**USP14 (Ubiquitin carboxyl-terminal hydrolase) in Chlorocebus sabaeus**

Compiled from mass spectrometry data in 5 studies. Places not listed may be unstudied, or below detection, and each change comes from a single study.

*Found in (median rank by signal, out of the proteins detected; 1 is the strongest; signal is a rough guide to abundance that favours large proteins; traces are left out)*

- COS-7 cells: #940 of 7900 (1 study)
- Vero E6 cells (Chlorocebus sabaeus with Severe acute respiratory syndrome coronavirus 2): #1000 of 4300 (4 studies, 380 to 1500)
- Vero E6 cells: #1600 of 5100 (2 studies, 1500 to 1800)